Title: IL-4 treatment versus untreated in cultured primary mouse mast cells [1-338 of 1015]

Cultured primary mouse mast cells were exposed to the cytokine IL-4 or left untreated, and whole-cell proteins were compared. IL-4 signals through its receptor and the transcription factor STAT6, and it is a key driver of type 2 (allergic) immune responses in which mast cells take part.

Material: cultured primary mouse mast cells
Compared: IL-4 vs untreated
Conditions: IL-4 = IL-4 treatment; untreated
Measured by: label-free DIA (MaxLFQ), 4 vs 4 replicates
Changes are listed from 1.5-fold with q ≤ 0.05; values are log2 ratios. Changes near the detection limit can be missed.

Of 6498 proteins compared, 562 were higher and 453 lower in “IL-4” than in “untreated”.

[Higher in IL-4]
Dap (Death-associated protein 1)	+6.6, 4/4 agree, q=0.005
Entpd1 (Ectonucleoside triphosphate diphosphohydrolase 1)	+4.0, 4/4 agree, q=8e-08
Igfbp5 (Insulin-like growth factor-binding protein 5)	+3.4, 4/4 agree, q=2e-06
Steap3 (Metalloreductase STEAP3)	+3.3, 4/4 agree, q=4e-07
Lif (Leukemia inhibitory factor)	+3.2, 4/4 agree, q=8e-08
Gng12 (Guanine nucleotide-binding protein G(I)/G(S)/G(O) subunit gamma-12)	+3.2, 4/4 agree, q=3e-06
Dok2 (Docking protein 2)	+3.1, 4/4 agree, q=1e-06
Stom (Stomatin)	+2.5, 4/4 agree, q=5e-05
Ednra (Endothelin-1 receptor)	+2.4, 4/4 agree, q=0.0001
Abca1 (Phospholipid-transporting ATPase ABCA1)	+2.4, 4/4 agree, q=0.0008
Egr2 (E3 SUMO-protein ligase EGR2)	+2.3, 4/4 agree, q=0.0006
Abcg1 (ATP-binding cassette sub-family G member 1)	+2.3, 4/4 agree, q=0.005
Ndfip1 (NEDD4 family-interacting protein 1)	+2.2, 4/4 agree, q=2e-05
Tnfrsf26 (Tumor necrosis factor receptor superfamily member 26)	+2.2, 4/4 agree, q=0.0006
Rbm38 (RNA-binding protein 38)	+2.2, 2/2 agree, q=0.02
Prnp (Major prion protein)	+2.1, 4/4 agree, q=0.0004
Cd96 (T-cell surface protein tactile)	+2.1, 4/4 agree, q=6e-05
Fau (Ubiquitin-like FUBI-ribosomal protein eS30 fusion protein)	+2.1, 4/4 agree, q=0.005
Gcsam (Germinal center-associated signaling and motility protein)	+2.1, 4/4 agree, q=0.0006
Ltc4s (Leukotriene C4 synthase)	+2.1, 4/4 agree, q=0.002
Susd3 (Sushi domain-containing protein 3)	+2.0, 4/4 agree, q=0.002
Fv4 (Retrovirus-related Env polyprotein from Fv-4 locus)	+2.0, 4/4 agree, q=1e-05
Lrp10 (Low-density lipoprotein receptor-related protein 10)	+2.0, 4/4 agree, q=5e-05
Tmem59 (Transmembrane protein 59)	+2.0, 4/4 agree, q=3e-05
Sla (Src-like-adapter)	+2.0, 4/4 agree, q=2e-05
P10404 (MLV-related proviral Env polyprotein)	+2.0, 4/4 agree, q=7e-05
Ercc1 (DNA excision repair protein ERCC-1)	+1.9, 4/4 agree, q=0.0003
Stmn2 (Stathmin-2)	+1.9, 4/4 agree, q=9e-05
Gda (Guanine deaminase)	+1.9, 4/4 agree, q=0.01
Hrh4 (Histamine H4 receptor)	+1.9, 4/4 agree, q=0.002
Rnf128 (E3 ubiquitin-protein ligase RNF128)	+1.9, 4/4 agree, q=2e-05
Itgb2 (Integrin beta-2)	+1.9, 4/4 agree, q=7e-05
Laptm5 (Lysosomal-associated transmembrane protein 5)	+1.8, 4/4 agree, q=5e-05
Ptprcap (Protein tyrosine phosphatase receptor type C-associated protein)	+1.8, 4/4 agree, q=0.0001
Relt (Tumor necrosis factor receptor superfamily member 19L)	+1.8, 4/4 agree, q=0.0001
Tanc2 (Protein TANC2)	+1.8, 4/4 agree, q=4e-05
Slc35a2 (UDP-galactose translocator)	+1.8, 2/2 agree, q=0.009
Slc16a6 (Monocarboxylate transporter 7)	+1.8, 4/4 agree, q=0.003
Kidins220 (Kinase D-interacting substrate 220)	+1.8, 4/4 agree, q=5e-05
Fam234a (Protein FAM234A)	+1.7, 4/4 agree, q=3e-05
Pls3 (Plastin-3)	+1.7, 4/4 agree, q=0.0006
Ndfip2 (NEDD4 family-interacting protein 2)	+1.7, 4/4 agree, q=5e-05
Ulbp1 (UL16-binding protein 1)	+1.7, 4/4 agree, q=0.0001
Lrp12 (Low-density lipoprotein receptor-related protein 12)	+1.7, 4/4 agree, q=2e-05
Tulp3 (Tubby-related protein 3)	+1.7, 4/4 agree, q=0.0002
Ccdc28b (Coiled-coil domain-containing protein 28B)	+1.7, 4/4 agree, q=0.001
Fos (Protein c-Fos)	+1.7, 4/4 agree, q=0.01
Entpd3 (Ectonucleoside triphosphate diphosphohydrolase 3)	+1.7, 4/4 agree, q=0.0002
Itm2c (Integral membrane protein 2C)	+1.6, 4/4 agree, q=0.0001
Cracd (Capping protein-inhibiting regulator of actin dynamics)	+1.6, 4/4 agree, q=2e-05
Rps28 (Small ribosomal subunit protein eS28)	+1.6, 4/4 agree, q=0.02
Ubash3a (Ubiquitin-associated and SH3 domain-containing protein A)	+1.6, 4/4 agree, q=0.002
F2r (Proteinase-activated receptor 1)	+1.6, 4/4 agree, q=0.0003
Il1rl1 (Interleukin-1 receptor-like 1)	+1.6, 4/4 agree, q=5e-05
Mfap3 (Microfibril-associated glycoprotein 3)	+1.6, 4/4 agree, q=7e-05
Spred1 (Sprouty-related, EVH1 domain-containing protein 1)	+1.6, 4/4 agree, q=8e-05
Src (Proto-oncogene tyrosine-protein kinase Src)	+1.6, 4/4 agree, q=3e-05
Tnfaip8 (Tumor necrosis factor alpha-induced protein 8)	+1.5, 4/4 agree, q=3e-05
Milr1 (Allergin-1)	+1.5, 4/4 agree, q=0.003
Batf (Basic leucine zipper transcriptional factor ATF-like)	+1.5, 4/4 agree, q=0.007
Fosb (Protein FosB)	+1.5, 4/4 agree, q=0.0002
Lat2 (Linker for activation of T-cells family member 2)	+1.5, 4/4 agree, q=0.002
Mbp (Myelin basic protein)	+1.5, 4/4 agree, q=0.0006
Akr1c12 (Aldo-keto reductase a)	+1.5, 4/4 agree, q=0.0004
Tmem127 (Transmembrane protein 127)	+1.5, 2/2 agree, q=0.005
Samd14 (Sterile alpha motif domain-containing protein 14)	+1.5, 4/4 agree, q=0.0006
Arhgap12 (Rho GTPase-activating protein 12)	+1.5, 4/4 agree, q=0.005
Egr3 (Early growth response protein 3)	+1.5, 4/4 agree, q=0.007
Vsig10 (V-set and immunoglobulin domain-containing protein 10)	+1.5, 4/4 agree, q=0.0002
Jak1 (Tyrosine-protein kinase JAK1)	+1.5, 4/4 agree, q=3e-05
Tnfrsf1b (Tumor necrosis factor receptor superfamily member 1B)	+1.4, 4/4 agree, q=0.0004
Myl6b (Myosin light chain 6B)	+1.4, 4/4 agree, q=0.0005
Cd276 (CD276 antigen)	+1.4, 4/4 agree, q=0.0002
Cd300a (CMRF35-like molecule 8)	+1.4, 4/4 agree, q=0.0006
Slc18a2 (Synaptic vesicular amine transporter)	+1.4, 4/4 agree, q=0.0001
Bsg (Basigin)	+1.4, 4/4 agree, q=0.0003
Rnf19b (E3 ubiquitin-protein ligase RNF19B)	+1.4, 4/4 agree, q=0.005
Crtc1 (CREB-regulated transcription coactivator 1)	+1.4, 4/4 agree, q=0.0002
Ebag9 (Receptor-binding cancer antigen expressed on SiSo cells)	+1.4, 4/4 agree, q=0.0008
Rprm (Protein reprimo)	+1.4, 4/4 agree, q=0.002
Myl10 (Myosin regulatory light chain 10)	+1.4, 4/4 agree, q=0.01
Itm2b (Integral membrane protein 2B)	+1.3, 4/4 agree, q=0.0002
Tdg (G/T mismatch-specific thymine DNA glycosylase)	+1.3, 4/4 agree, q=0.001
Cirbp (Cold-inducible RNA-binding protein)	+1.3, 4/4 agree, q=0.005
Megf8 (Multiple epidermal growth factor-like domains protein 8)	+1.3, 4/4 agree, q=0.0003
Ak2 (Adenylate kinase 2, mitochondrial)	+1.3, 4/4 agree, q=8e-05
Tasp1 (Threonine aspartase 1)	+1.3, 4/4 agree, q=0.0006
Ctse (Cathepsin E)	+1.3, 4/4 agree, q=0.002
Slc25a40 (Mitochondrial glutathione transporter SLC25A40)	+1.3, 4/4 agree, q=0.02
Cbx1 (Chromobox protein homolog 1)	+1.3, 4/4 agree, q=0.04
Kit (Mast/stem cell growth factor receptor Kit)	+1.3, 4/4 agree, q=0.0001
Mex3c (RNA-binding E3 ubiquitin-protein ligase MEX3C)	+1.3, 3/3 agree, q=0.01
Pgrmc1 (Membrane-associated progesterone receptor component 1)	+1.3, 4/4 agree, q=0.0001
Apoe (Apolipoprotein E)	+1.3, 4/4 agree, q=0.003
Egr1 (Early growth response protein 1)	+1.3, 4/4 agree, q=0.003
Aldoc (Fructose-bisphosphate aldolase C)	+1.3, 4/4 agree, q=0.0007
Pcyox1l (Prenylcysteine oxidase 1-like)	+1.3, 4/4 agree, q=0.006
Pgrmc2 (Membrane-associated progesterone receptor component 2)	+1.3, 4/4 agree, q=0.0006
Errfi1 (ERBB receptor feedback inhibitor 1)	+1.3, 4/4 agree, q=0.02
Idh1 (Isocitrate dehydrogenase [NADP] cytoplasmic)	+1.3, 4/4 agree, q=0.0005
A930007A09Rik (RIKEN cDNA A930007A09 gene)	+1.3, 4/4 agree, q=0.002
Ppp1r14b (Protein phosphatase 1 regulatory subunit 14B)	+1.3, 4/4 agree, q=0.006
Ginm1 (Glycoprotein integral membrane protein 1)	+1.2, 4/4 agree, q=0.001
Ngfr (Tumor necrosis factor receptor superfamily member 16)	+1.2, 4/4 agree, q=0.02
Csf2rb (Cytokine receptor common subunit beta)	+1.2, 4/4 agree, q=0.0004
Selenom (Selenoprotein M)	+1.2, 4/4 agree, q=0.006
Anp32e (Acidic leucine-rich nuclear phosphoprotein 32 family member E)	+1.2, 4/4 agree, q=0.007
Mthfsd (Methenyltetrahydrofolate synthase domain-containing protein)	+1.2, 4/4 agree, q=0.003
Plxdc2 (Plexin domain-containing protein 2)	+1.2, 4/4 agree, q=0.0006
Ece1 (Endothelin-converting enzyme 1)	+1.2, 4/4 agree, q=0.0002
Clta (Clathrin light chain A)	+1.2, 4/4 agree, q=0.005
Clcn5 (H(+)/Cl(-) exchange transporter 5)	+1.2, 4/4 agree, q=0.0002
Slc7a8 (Large neutral amino acids transporter small subunit 2)	+1.2, 4/4 agree, q=0.0001
Golm2 (Protein GOLM2)	+1.2, 4/4 agree, q=0.008
Slc16a1 (Monocarboxylate transporter 1)	+1.2, 4/4 agree, q=0.002
Map7 (Ensconsin)	+1.2, 4/4 agree, q=0.0006
Fcer1a (High affinity immunoglobulin epsilon receptor subunit alpha)	+1.2, 4/4 agree, q=0.0006
Brwd1 (Bromodomain and WD repeat-containing protein 1)	+1.2, 4/4 agree, q=0.0004
Ppp1r3g (Protein phosphatase 1 regulatory subunit 3G)	+1.2, 4/4 agree, q=0.001
Nherf1 (Na(+)/H(+) exchange regulatory cofactor NHE-RF1)	+1.2, 4/4 agree, q=0.002
Ms4a2 (High affinity immunoglobulin epsilon receptor subunit beta)	+1.2, 4/4 agree, q=0.0002
Il4r (Interleukin-4 receptor subunit alpha)	+1.2, 4/4 agree, q=0.0002
Ctsc (Dipeptidyl peptidase 1)	+1.2, 4/4 agree, q=0.0003
Junb (Transcription factor JunB)	+1.2, 4/4 agree, q=0.008
Tgfbr2 (TGF-beta receptor type-2)	+1.2, 4/4 agree, q=0.0004
Clec10a (C-type lectin domain family 10 member A)	+1.1, 4/4 agree, q=0.001
Ptprg (Receptor-type tyrosine-protein phosphatase gamma)	+1.1, 4/4 agree, q=0.0003
Klk8 (Kallikrein-8)	+1.1, 4/4 agree, q=0.006
Znrf2 (E3 ubiquitin-protein ligase ZNRF2)	+1.1, 4/4 agree, q=0.0001
Rnf187 (E3 ubiquitin-protein ligase RNF187)	+1.1, 4/4 agree, q=0.002
Tfrc (Transferrin receptor protein 1)	+1.1, 4/4 agree, q=0.001
Srgn (Serglycin)	+1.1, 4/4 agree, q=0.01
Smim29 (Small integral membrane protein 29)	+1.1, 4/4 agree, q=0.008
Slc30a2 (Proton-coupled zinc antiporter SLC30A2)	+1.1, 4/4 agree, q=0.0001
Laptm4a (Lysosomal-associated transmembrane protein 4A)	+1.1, 4/4 agree, q=0.0003
Fcer1g (High affinity immunoglobulin epsilon receptor subunit gamma)	+1.1, 4/4 agree, q=0.001
Arl15 (ADP-ribosylation factor-like protein 15)	+1.1, 4/4 agree, q=0.002
Lrpap1 (Alpha-2-macroglobulin receptor-associated protein)	+1.1, 4/4 agree, q=0.002
Ube2t (Ubiquitin-conjugating enzyme E2 T)	+1.1, 4/4 agree, q=0.02
Pebp1 (Phosphatidylethanolamine-binding protein 1)	+1.1, 4/4 agree, q=0.003
Cuedc1 (CUE domain-containing protein 1)	+1.1, 4/4 agree, q=0.002
Fgfr1 (Fibroblast growth factor receptor 1)	+1.1, 4/4 agree, q=0.007
Foxo4 (Forkhead box protein O4)	+1.1, 4/4 agree, q=0.009
Bag2 (BAG family molecular chaperone regulator 2)	+1.1, 4/4 agree, q=0.04
Sh3bgrl3 (SH3 domain-binding glutamic acid-rich-like protein 3)	+1.1, 4/4 agree, q=0.02
Tmem104 (Transmembrane protein 104)	+1.1, 4/4 agree, q=0.001
Havcr2 (Hepatitis A virus cellular receptor 2 homolog)	+1.1, 4/4 agree, q=0.0009
Oas1a (2'-5'-oligoadenylate synthase 1A)	+1.1, 4/4 agree, q=0.001
Bst2 (Bone marrow stromal antigen 2)	+1.1, 4/4 agree, q=0.0003

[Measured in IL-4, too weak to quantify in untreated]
Spink2 (Serine protease inhibitor Kazal-type 2)	4/4 replicates
Glipr2 (Golgi-associated plant pathogenesis-related protein 1)	4/4 replicates
Il10ra (Interleukin-10 receptor subunit alpha)	4/4 replicates
Firrm (FIGNL1-interacting regulator of recombination and mitosis)	4/4 replicates
Palld (Palladin)	4/4 replicates
Pcdhga4 (Protocadherin gamma-A4)	4/4 replicates
Q91WE4 (UPF0729 protein C18orf32 homolog)	4/4 replicates
Med19 (Mediator of RNA polymerase II transcription subunit 19)	4/4 replicates
Il6st (Interleukin-6 receptor subunit beta)	4/4 replicates
Rcn3 (Reticulocalbin-3)	4/4 replicates
Rnf24 (RING finger protein 24)	4/4 replicates
Myorg (Myogenesis-regulating glycosidase)	4/4 replicates
Prex1 (Phosphatidylinositol 3,4,5-trisphosphate-dependent Rac exchanger 1 protein)	4/4 replicates
Slc43a2 (Large neutral amino acids transporter small subunit 4)	4/4 replicates
Tgm2 (Protein-glutamine gamma-glutamyltransferase 2)	4/4 replicates
Sh2b3 (SH2B adapter protein 3)	4/4 replicates
Zdhhc9 (Palmitoyltransferase ZDHHC9)	4/4 replicates
Nek1 (Serine/threonine-protein kinase Nek1)	4/4 replicates
Socs1 (Suppressor of cytokine signaling 1)	4/4 replicates
Tmem237 (Transmembrane protein 237)	4/4 replicates
Slc9a7 (Sodium/hydrogen exchanger 7)	4/4 replicates
Mfsd14b (Hippocampus abundant transcript-like protein 1)	4/4 replicates

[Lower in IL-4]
Pcp4l1 (Purkinje cell protein 4-like protein 1)	-3.2, 4/4 agree, q=8e-06
Acad8 (Isobutyryl-CoA dehydrogenase, mitochondrial)	-2.4, 3/3 agree, q=0.04
Camk2d (Calcium/calmodulin-dependent protein kinase type II subunit delta)	-2.1, 4/4 agree, q=0.001
Abcd4 (Lysosomal cobalamin transporter ABCD4)	-2.0, 4/4 agree, q=0.0002
Ddx51 (ATP-dependent RNA helicase DDX51)	-2.0, 4/4 agree, q=0.003
Gnai1 (Guanine nucleotide-binding protein G(i) subunit alpha-1)	-1.8, 4/4 agree, q=0.004
Cdk18 (Cyclin-dependent kinase 18)	-1.8, 4/4 agree, q=0.0006
Ect2 (Protein ECT2)	-1.8, 2/2 agree, q=0.01
Phf12 (PHD finger protein 12)	-1.6, 3/3 agree, q=0.001
Pole (DNA polymerase epsilon catalytic subunit A)	-1.6, 4/4 agree, q=0.002
Dipk1a (Divergent protein kinase domain 1A)	-1.6, 4/4 agree, q=0.05
Chaf1b (Chromatin assembly factor 1 subunit B)	-1.5, 4/4 agree, q=0.0004
Sytl2 (Synaptotagmin-like protein 2)	-1.5, 4/4 agree, q=0.0004
Orc4 (Origin recognition complex subunit 4)	-1.5, 4/4 agree, q=0.003
Zmynd11 (Zinc finger MYND domain-containing protein 11)	-1.5, 2/2 agree, q=0.003
Kif20a (Kinesin-like protein KIF20A)	-1.5, 4/4 agree, q=0.01
Rfc3 (Replication factor C subunit 3)	-1.5, 4/4 agree, q=0.0008
Cenpe (Centromere-associated protein E)	-1.4, 4/4 agree, q=0.004
Gtf2h4 (General transcription factor IIH subunit 4)	-1.4, 2/2 agree, q=0.01
Pias1 (E3 SUMO-protein ligase PIAS1)	-1.4, 3/3 agree, q=0.009
Haghl (Hydroxyacylglutathione hydrolase-like protein)	-1.4, 4/4 agree, q=0.007
4930572O03Rik (Predicted gene, 21149)	-1.4, 3/3 agree, q=0.02
Tm6sf1 (Transmembrane 6 superfamily member 1)	-1.4, 4/4 agree, q=0.002
Ftl1 (Ferritin light chain 1)	-1.4, 4/4 agree, q=0.02
C2cd3 (C2 domain-containing protein 3)	-1.4, 3/3 agree, q=0.02
Obi1 (ORC ubiquitin ligase 1)	-1.4, 4/4 agree, q=0.0007
Gmfg (Glia maturation factor gamma)	-1.4, 4/4 agree, q=0.002
Lpcat1 (Lysophosphatidylcholine acyltransferase 1)	-1.4, 4/4 agree, q=0.003
Fes (Tyrosine-protein kinase Fes/Fps)	-1.4, 4/4 agree, q=3e-05
Sun2 (SUN domain-containing protein 2)	-1.3, 4/4 agree, q=0.003
Fuca1 (Tissue alpha-L-fucosidase)	-1.3, 4/4 agree, q=0.0006
Gramd1a (Protein Aster-A)	-1.3, 2/2 agree, q=0.009
Gstm1 (Glutathione S-transferase Mu 1)	-1.3, 4/4 agree, q=0.002
Kif22 (Kinesin-like protein KIF22)	-1.3, 4/4 agree, q=0.0008
Hk2 (Hexokinase-2)	-1.3, 4/4 agree, q=0.002
Brms1 (Breast cancer metastasis-suppressor 1 homolog)	-1.3, 3/3 agree, q=0.004
Slc44a2 (Choline transporter-like protein 2)	-1.3, 4/4 agree, q=0.0009
Polr3a (DNA-directed RNA polymerase subunit)	-1.3, 4/4 agree, q=0.0009
Mtif2 (Translation initiation factor IF-2, mitochondrial)	-1.3, 3/3 agree, q=0.004
Znf652 (Zinc finger protein 652)	-1.3, 4/4 agree, q=0.004
Cit (Citron Rho-interacting kinase)	-1.2, 4/4 agree, q=0.004
Fth1 (Ferritin heavy chain)	-1.2, 4/4 agree, q=0.01
Ndc80 (Kinetochore protein NDC80 homolog)	-1.2, 4/4 agree, q=0.02
Icmt (Protein-S-isoprenylcysteine O-methyltransferase)	-1.2, 4/4 agree, q=0.002
Vsig10l (V-set and immunoglobulin domain-containing protein 10-like)	-1.2, 3/3 agree, q=0.004
Ttc14 (Tetratricopeptide repeat protein 14)	-1.2, 4/4 agree, q=0.002
Syn1 (Synapsin-1)	-1.2, 3/3 agree, q=0.002
Zfp607b (Zinc finger protein 607B)	-1.2, 3/3 agree, q=0.009
Aqr (RNA helicase aquarius)	-1.2, 4/4 agree, q=0.02
Rxrb (Retinoic acid receptor RXR-beta)	-1.2, 4/4 agree, q=0.01
Llgl1 (Lethal(2) giant larvae protein homolog 1)	-1.2, 4/4 agree, q=0.001
Stat6 (Signal transducer and transcription activator 6)	-1.2, 4/4 agree, q=0.0001
Smpd4 (Sphingomyelin phosphodiesterase 4)	-1.2, 4/4 agree, q=0.02
Nabp1 (SOSS complex subunit B2)	-1.2, 4/4 agree, q=0.008
Alg8 (Dolichyl pyrophosphate Glc1Man9GlcNAc2 alpha-1,3-glucosyltransferase)	-1.2, 2/2 agree, q=0.02
Rrm1 (Ribonucleoside-diphosphate reductase large subunit)	-1.1, 4/4 agree, q=0.002
Mthfsl (5-formyltetrahydrofolate cyclo-ligase)	-1.1, 3/3 agree, q=0.004
Xpo6 (Exportin-6)	-1.1, 3/3 agree, q=0.02
Nup205 (Nucleoporin 205)	-1.1, 4/4 agree, q=0.004
Gnl2 (Nucleolar GTP-binding protein 2)	-1.1, 4/4 agree, q=0.007
Dcakd (Dephospho-CoA kinase domain-containing protein)	-1.1, 4/4 agree, q=0.008
Armcx3 (Armadillo repeat-containing X-linked protein 3)	-1.1, 4/4 agree, q=0.005
Ints10 (Integrator complex subunit 10)	-1.1, 4/4 agree, q=0.02
Mrpl2 (Large ribosomal subunit protein uL2m)	-1.1, 3/3 agree, q=0.005
Tk1 (Thymidine kinase, cytosolic)	-1.1, 4/4 agree, q=0.002
Efnb2 (Ephrin-B2)	-1.1, 4/4 agree, q=0.0006
Sfi1 (Protein SFI1 homolog)	-1.1, 4/4 agree, q=0.03
Tpbgl (Trophoblast glycoprotein-like)	-1.1, 4/4 agree, q=0.002
Racgap1 (Rac GTPase-activating protein 1)	-1.1, 4/4 agree, q=0.0009
Nynrin (Protein NYNRIN)	-1.1, 4/4 agree, q=0.007
Mcm7 (DNA replication licensing factor MCM7)	-1.1, 4/4 agree, q=0.0009
Rab11fip4 (Rab11 family-interacting protein 4)	-1.1, 2/2 agree, q=0.03
Sympk (Symplekin)	-1.1, 4/4 agree, q=0.009
Itga6 (Integrin alpha-6)	-1.1, 4/4 agree, q=0.0006
Nsmce1 (Non-structural maintenance of chromosomes element 1 homolog)	-1.1, 4/4 agree, q=0.002
Pold2 (DNA polymerase delta subunit 2)	-1.1, 4/4 agree, q=0.002
5031439G07Rik (RIKEN cDNA 5031439G07 gene)	-1.1, 4/4 agree, q=0.008
Aldh2 (Aldehyde dehydrogenase, mitochondrial)	-1.0, 4/4 agree, q=0.02
Taf5 (Transcription initiation factor TFIID subunit 5)	-1.0, 3/3 agree, q=0.006
Kif20b (Kinesin-like protein KIF20B)	-1.0, 4/4 agree, q=0.006
Top2a (DNA topoisomerase 2-alpha)	-1.0, 4/4 agree, q=0.002
Zfhx3 (Zinc finger homeobox protein 3)	-1.0, 4/4 agree, q=0.008
Ipo8 (Importin-8)	-1.0, 4/4 agree, q=0.005
Eogt (EGF domain-specific O-linked N-acetylglucosamine transferase)	-1.0, 2/2 agree, q=0.03
Ncapg2 (Condensin-2 complex subunit G2)	-1.0, 3/3 agree, q=0.008
Mcmbp (Mini-chromosome maintenance complex-binding protein)	-1.0, 4/4 agree, q=0.004
Mcpt2 (Mast cell protease 2)	-1.0, 4/4 agree, q=0.001
P4ha2 (Prolyl 4-hydroxylase subunit alpha-2)	-1.0, 4/4 agree, q=0.001
Znf451 (E3 SUMO-protein ligase ZNF451)	-1.0, 4/4 agree, q=0.004
Uhrf1 (E3 ubiquitin-protein ligase UHRF1)	-1.0, 4/4 agree, q=0.002
Crnkl1 (Crooked neck-like protein 1)	-1.0, 4/4 agree, q=0.002
Ccnd3 (G1/S-specific cyclin-D3)	-1.0, 4/4 agree, q=0.03
Ddx49 (Probable ATP-dependent RNA helicase DDX49)	-1.0, 4/4 agree, q=0.02
Cbr4 (3-oxoacyl-[acyl-carrier-protein] reductase)	-1.0, 4/4 agree, q=0.02
Pold1 (DNA polymerase delta catalytic subunit)	-1.0, 4/4 agree, q=0.001
Gvin1 (Interferon-induced very large GTPase 1)	-1.0, 4/4 agree, q=0.01
Wdr18 (WD repeat-containing protein 18)	-1.0, 4/4 agree, q=0.007
Setd1b (Histone-lysine N-methyltransferase SETD1B)	-1.0, 4/4 agree, q=0.003
Sh2d1b (SH2 domain-containing protein 1B)	-1.0, 4/4 agree, q=0.008
Wdr43 (WD repeat-containing protein 43)	-1.0, 4/4 agree, q=0.005
Cep41 (Centrosomal protein of 41 kDa)	-1.0, 4/4 agree, q=0.006
Alad (Delta-aminolevulinic acid dehydratase)	-1.0, 4/4 agree, q=0.03
Setx (Probable helicase senataxin)	-1.0, 4/4 agree, q=0.02
Agpat3 (1-acyl-sn-glycerol-3-phosphate acyltransferase gamma)	-1.0, 3/3 agree, q=0.01
Nol9 (Polynucleotide 5'-hydroxyl-kinase NOL9)	-1.0, 4/4 agree, q=0.007
Clic6/Clic5 (Chloride intracellular channel protein 6)	-1.0, 2/2 agree, q=0.01
Pde8a (High affinity cAMP-specific and IBMX-insensitive 3',5'-cyclic phosphodiesterase 8A)	-1.0, 3/3 agree, q=0.01
Zwilch (Protein zwilch homolog)	-1.0, 3/3 agree, q=0.006
Hsd17b8 ((3R)-3-hydroxyacyl-CoA dehydrogenase)	-1.0, 4/4 agree, q=0.01
Hs6st1 (Heparan-sulfate 6-O-sulfotransferase 1)	-1.0, 4/4 agree, q=0.003
Tbc1d4 (TBC1 domain family member 4)	-1.0, 3/3 agree, q=0.01
DSCC1 (Sister chromatid cohesion protein DCC1)	-1.0, 4/4 agree, q=0.002
Mtx2 (Metaxin-2)	-1.0, 4/4 agree, q=0.008
Prpf8 (Pre-mRNA-processing-splicing factor 8)	-1.0, 4/4 agree, q=0.006
Msh2 (DNA mismatch repair protein Msh2)	-1.0, 4/4 agree, q=0.002
Plod3 (Multifunctional procollagen lysine hydroxylase and glycosyltransferase LH3)	-1.0, 4/4 agree, q=0.03
Tyw1 (S-adenosyl-L-methionine-dependent tRNA 4-demethylwyosine synthase TYW1)	-1.0, 4/4 agree, q=0.004
Suz12 (Polycomb protein Suz12)	-1.0, 3/3 agree, q=0.04
Phf24 (PHD finger protein 24)	-0.9, 2/2 agree, q=0.01
Imp4 (U3 small nucleolar ribonucleoprotein protein IMP4)	-0.9, 4/4 agree, q=0.003
Anxa1 (Annexin A1)	-0.9, 4/4 agree, q=0.002
Trrap (Transformation/transcription domain-associated protein)	-0.9, 4/4 agree, q=0.01
Txnip (Thioredoxin-interacting protein)	-0.9, 4/4 agree, q=0.0006
Pank4 (4'-phosphopantetheine phosphatase)	-0.9, 4/4 agree, q=0.005
Sntb2 (Beta-2-syntrophin)	-0.9, 4/4 agree, q=0.01
Me2 (NAD-dependent malic enzyme, mitochondrial)	-0.9, 4/4 agree, q=0.01
Alox5ap (Arachidonate 5-lipoxygenase-activating protein)	-0.9, 4/4 agree, q=0.02
Kif15 (Kinesin-like protein KIF15)	-0.9, 4/4 agree, q=0.006
Plxnb3 (Plexin-B3)	-0.9, 4/4 agree, q=0.02
Tmem132e (Transmembrane protein 132E)	-0.9, 4/4 agree, q=0.04
Tmbim6 (Bax inhibitor 1)	-0.9, 4/4 agree, q=0.005
Ndufaf1 (Complex I intermediate-associated protein 30, mitochondrial)	-0.9, 4/4 agree, q=0.01
Ttc39b (Tetratricopeptide repeat protein 39B)	-0.9, 4/4 agree, q=0.001
Acot9 (Acyl-coenzyme A thioesterase 9, mitochondrial)	-0.9, 4/4 agree, q=0.01
Mcm6 (DNA replication licensing factor MCM6)	-0.9, 4/4 agree, q=0.005
Rbm45 (RNA-binding protein 45)	-0.9, 3/3 agree, q=0.004
Gstt3 (Glutathione S-transferase theta-3)	-0.9, 4/4 agree, q=0.009
Tle3 (Transducin-like enhancer protein 3)	-0.9, 4/4 agree, q=0.002
Tha1 (L-threonine aldolase)	-0.9, 4/4 agree, q=0.02
Noc4l (Nucleolar complex protein 4 homolog)	-0.9, 4/4 agree, q=0.02
Hmox1 (Heme oxygenase 1)	-0.9, 4/4 agree, q=0.03
Ehhadh (Peroxisomal bifunctional enzyme)	-0.9, 3/3 agree, q=0.01
Tbc1d2 (TBC1 domain family member 2A)	-0.9, 4/4 agree, q=0.0006
Syne3 (Nesprin-3)	-0.9, 4/4 agree, q=0.01
Cd99 (CD99 antigen)	-0.9, 4/4 agree, q=0.01
Anapc7 (Anaphase-promoting complex subunit 7)	-0.9, 4/4 agree, q=0.008
Shcbp1 (SHC SH2 domain-binding protein 1)	-0.9, 4/4 agree, q=0.005
Atm (Serine-protein kinase ATM)	-0.9, 4/4 agree, q=0.01

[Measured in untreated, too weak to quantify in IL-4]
Usp48 (Ubiquitin carboxyl-terminal hydrolase 48)	4/4 replicates
Spry2 (Protein sprouty homolog 2)	4/4 replicates
Itga2 (Integrin alpha-2)	4/4 replicates
Mcpt1 (Mast cell protease 1)	4/4 replicates
Dhx35 (RNA helicase)	4/4 replicates
Fig4 (Polyphosphoinositide phosphatase)	4/4 replicates
Cracdl (Capping protein-inhibiting regulator of actin-like)	4/4 replicates
Ttk (Dual specificity protein kinase TTK)	4/4 replicates
Spag5 (Sperm-associated antigen 5)	4/4 replicates
Cenpf (Centromere protein F)	4/4 replicates
Mcrs1 (Microspherule protein 1)	4/4 replicates
Sfmbt1 (Scm-like with four MBT domains protein 1)	4/4 replicates
Tango6 (Transport and Golgi organization protein 6 homolog)	4/4 replicates
Slfn9 (Schlafen family member 9)	4/4 replicates
Acp5 (Tartrate-resistant acid phosphatase type 5)	4/4 replicates
Rbl1 (Retinoblastoma-like protein 1)	4/4 replicates
Tmco6 (Transmembrane and coiled-coil domain-containing protein 6)	4/4 replicates
Cep68 (Centrosomal protein of 68 kDa)	4/4 replicates
Ercc2 (General transcription and DNA repair factor IIH helicase subunit XPD)	4/4 replicates

The cholesterol efflux transporters Abca1 and Abcg1 rise with IL-4. Several proteins of DNA replication and mitosis fall or are not detected, including Orc4, Pole, Kif20a, Cenpe, Cenpf and Ttk, which hints at reduced proliferation. The very large rise in Death-associated protein 1 starts from a level near the detection limit in untreated cells, so its fold is imprecise.